# TurboID-TTP proximity partners in epoxomicin-treated mouse RAW264.7 macrophages

Tristetraprolin (TTP, encoded by Zfp36) is an RNA-binding protein that promotes the decay of inflammatory mRNAs and is normally turned over by the proteasome. Mouse RAW264.7 macrophage cells carried a doxycycline-inducible TurboID biotin ligase, either fused to TTP or on its own. Cells were treated for 4 h with epoxomicin, a proteasome inhibitor that stabilises TTP, then labelled with biotin for 15 min. Biotinylated proteins were captured on streptavidin, and the fusion was compared with TurboID alone.

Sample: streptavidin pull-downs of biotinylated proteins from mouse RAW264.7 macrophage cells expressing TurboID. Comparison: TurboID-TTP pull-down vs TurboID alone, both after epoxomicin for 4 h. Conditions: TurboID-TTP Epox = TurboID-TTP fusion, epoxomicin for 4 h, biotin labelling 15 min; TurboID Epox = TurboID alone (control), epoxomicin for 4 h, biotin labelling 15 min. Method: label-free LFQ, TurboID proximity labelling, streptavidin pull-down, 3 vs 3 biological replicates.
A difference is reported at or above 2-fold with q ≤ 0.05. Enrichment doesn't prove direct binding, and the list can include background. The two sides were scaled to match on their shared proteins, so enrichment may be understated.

Of 2079 proteins compared, 87 were enriched.

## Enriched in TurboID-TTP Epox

| gene | description | fold change | same direction in |
| --- | --- | --- | --- |
| Zfp36 | mRNA decay activator protein ZFP36 | 44000-fold | 3/3 |
| Gigyf1 | GRB10-interacting GYF protein 1 | 200-fold | 3/3 |
| Gigyf2 | GRB10-interacting GYF protein 2 | 24-fold | 3/3 |
| Eif4e2 | Eukaryotic translation initiation factor 4E type 2 | 18-fold | 3/3 |
| Rc3h1 | Roquin-1 | 15-fold | 3/3 |
| Cnot7 | CCR4-NOT transcription complex subunit 7 | 14-fold | 3/3 |
| Cnot6l | CCR4-NOT transcription complex subunit 6-like | 12-fold | 3/3 |
| Hmga1 | High mobility group protein HMG-I/HMG-Y | 8.1-fold | 2/2 |
| Cnot9 | CCR4-NOT transcription complex subunit 9 | 5.7-fold | 3/3 |
| Glrx5 | Glutaredoxin-related protein 5, mitochondrial | 5.7-fold | 3/3 |
| Cnot1 | CCR4-NOT transcription complex subunit 1 | 5.7-fold | 3/3 |
| Tob2 | Protein Tob2 | 5.5-fold | 3/3 |
| Etfb | Electron transfer flavoprotein subunit beta | 5.4-fold | 3/3 |
| Cnot3 | CCR4-NOT transcription complex subunit 3 | 4.7-fold | 3/3 |
| Gfm1 | Elongation factor G, mitochondrial | 4.7-fold | 3/3 |
| Cnot2 | CCR4-NOT transcription complex subunit 2 | 4.6-fold | 3/3 |
| Acod1 | Cis-aconitate decarboxylase | 4.5-fold | 3/3 |
| Cnot8 | CCR4-NOT transcription complex subunit 8 | 4.2-fold | 3/3 |
| Cnot6 | CCR4-NOT transcription complex subunit 6 | 4.1-fold | 3/3 |
| R3hdm1 | R3H domain containing 1 | 3.8-fold | 3/3 |
| Acads | Short-chain specific acyl-CoA dehydrogenase, mitochondrial | 3.7-fold | 3/3 |
| Tnrc6b | Trinucleotide repeat-containing gene 6B protein | 3.7-fold | 3/3 |
| Mrps9 | Small ribosomal subunit protein uS9m | 3.7-fold | 3/3 |
| Tnrc6a | Trinucleotide repeat-containing gene 6A protein | 3.5-fold | 3/3 |
| Idh3a | Isocitrate dehydrogenase [NAD] subunit alpha, mitochondrial | 3.4-fold | 3/3 |
| Yars2 | Tyrosine--tRNA ligase, mitochondrial | 3.4-fold | 3/3 |
| Acadl | Long-chain specific acyl-CoA dehydrogenase, mitochondrial | 3.3-fold | 3/3 |
| Acadm | Medium-chain specific acyl-CoA dehydrogenase, mitochondrial | 3.3-fold | 3/3 |
| Ogdh | 2-oxoglutarate dehydrogenase complex component E1 | 3.3-fold | 3/3 |
| Aldh2 | Aldehyde dehydrogenase, mitochondrial | 3.2-fold | 3/3 |
| Cnot11 | CCR4-NOT transcription complex subunit 11 | 3.1-fold | 3/3 |
| Pdha1 | Pyruvate dehydrogenase E1 component subunit alpha, somatic form, mitochondrial | 3.1-fold | 3/3 |
| Cnot10 | CCR4-NOT transcription complex subunit 10 | 3-fold | 3/3 |
| Acadvl | Very long-chain specific acyl-CoA dehydrogenase, mitochondrial | 3-fold | 3/3 |
| Suclg2 | Succinate--CoA ligase [GDP-forming] subunit beta, mitochondrial | 3-fold | 3/3 |
| Helz | Probable helicase with zinc finger domain | 2.9-fold | 3/3 |
| Rpl35 | Large ribosomal subunit protein uL29 | 2.9-fold | 3/3 |
| Atxn2 | Ataxin-2 | 2.9-fold | 3/3 |
| Mrps26 | Small ribosomal subunit protein mS26 | 2.8-fold | 3/3 |
| Mpst | 3-mercaptopyruvate sulfurtransferase | 2.8-fold | 3/3 |
| Mrps5 | Small ribosomal subunit protein uS5m | 2.8-fold | 3/3 |
| Etfa | Electron transfer flavoprotein subunit alpha, mitochondrial | 2.8-fold | 3/3 |
| Ythdf3 | YTH domain-containing family protein 3 | 2.7-fold | 3/3 |
| Mthfd1l | Monofunctional C1-tetrahydrofolate synthase, mitochondrial | 2.6-fold | 3/3 |
| Cep85 | Centrosomal protein of 85 kDa | 2.6-fold | 3/3 |
| Lrpprc | Leucine-rich PPR motif-containing protein, mitochondrial | 2.6-fold | 3/3 |
| Glud1 | Glutamate dehydrogenase 1, mitochondrial | 2.6-fold | 3/3 |
| Hspa9 | Stress-70 protein, mitochondrial | 2.6-fold | 3/3 |
| Ybx1 | Y-box-binding protein 1 | 2.5-fold | 3/3 |
| Fam184b | Protein FAM184B | 2.5-fold | 3/3 |
| Clpx | ATP-dependent clpX-like chaperone, mitochondrial | 2.4-fold | 3/3 |
| Hspd1 | 60 kDa heat shock protein, mitochondrial | 2.4-fold | 3/3 |
| Rpusd4 | Pseudouridylate synthase RPUSD4, mitochondrial | 2.4-fold | 3/3 |
| Patl1 | Protein PAT1 homolog 1 | 2.4-fold | 3/3 |
| Ago2 | Protein argonaute-2 | 2.4-fold | 3/3 |
| Timm44 | Mitochondrial import inner membrane translocase subunit TIM44 | 2.4-fold | 3/3 |
| Tbrg4 | FAST kinase domain-containing protein 4 | 2.3-fold | 3/3 |
| Atad3a | ATPase family AAA domain-containing protein 3A | 2.3-fold | 3/3 |
| Card6 | Caspase recruitment domain family, member 6 | 2.3-fold | 3/3 |
| Tnrc6c | Trinucleotide repeat-containing gene 6C protein | 2.3-fold | 3/3 |
| Fubp3 | Far upstream element (FUSE) binding protein 3 | 2.3-fold | 3/3 |
| Ptcd3 | Small ribosomal subunit protein mS39 | 2.3-fold | 3/3 |
| Helz2 | 3'-5' exoribonuclease HELZ2 | 2.3-fold | 3/3 |
| R3hdm2 | R3H domain-containing protein 2 | 2.2-fold | 3/3 |
| Rpl36 | Large ribosomal subunit protein eL36 | 2.2-fold | 3/3 |
| Znfx1 | NFX1-type zinc finger-containing protein 1 | 2.2-fold | 3/3 |
| Hadha | Trifunctional enzyme subunit alpha, mitochondrial | 2.2-fold | 3/3 |
| Nfs1 | Cysteine desulfurase | 2.2-fold | 3/3 |
| Stau2 | Double-stranded RNA-binding protein Staufen homolog 2 | 2.2-fold | 3/3 |
| Sucla2 | Succinate--CoA ligase [ADP-forming] subunit beta, mitochondrial | 2.1-fold | 3/3 |
| Fau | Ubiquitin-like FUBI-ribosomal protein eS30 fusion protein | 2.1-fold | 3/3 |
| Rpl29 | Large ribosomal subunit protein eL29 | 2.1-fold | 3/3 |
| Gls | Glutaminase kidney isoform, mitochondrial | 2.1-fold | 3/3 |
| Eif4enif1 | Eukaryotic translation initiation factor 4E transporter | 2.1-fold | 3/3 |
| Aco2 | Aconitate hydratase, mitochondrial | 2.1-fold | 3/3 |
| Dnaja3 | DnaJ homolog subfamily A member 3, mitochondrial | 2.1-fold | 3/3 |
| Tufm | Elongation factor Tu, mitochondrial | 2.1-fold | 3/3 |
| Mdh2 | Malate dehydrogenase, mitochondrial | 2.1-fold | 3/3 |
| Bdh1 | D-beta-hydroxybutyrate dehydrogenase, mitochondrial | 2.1-fold | 3/3 |
| Dhx58 | ATP-dependent RNA helicase DHX58 | 2.1-fold | 3/3 |
| Mrps31 | Small ribosomal subunit protein mS31 | 2-fold | 3/3 |
| Lonp1 | Lon protease homolog, mitochondrial | 2-fold | 3/3 |
| Pum2 | Pumilio homolog 2 | 2-fold | 3/3 |
| Lgals1 | Galectin-1 | 2-fold | 3/3 |

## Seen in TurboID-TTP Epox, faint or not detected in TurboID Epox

| gene | name | replicates detected |
| --- | --- | --- |
| Trim12c | Tripartite motif-containing 12C | 3/3 |
| Dap3 | Small ribosomal subunit protein mS29 | 3/3 |
| Tsfm | Elongation factor Ts, mitochondrial | 3/3 |

Beyond the bait, the strongest enrichment is for GIGYF1 and GIGYF2 with 4EHP (Eif4e2), Roquin-1, and the CCR4-NOT deadenylase subunits, which are the known effectors of TTP-mediated mRNA repression. Several mitochondrial matrix enzymes, including aconitase, IDH3A and SUCLG2, are also modestly enriched. Treat these with caution as possible background of the pull-down.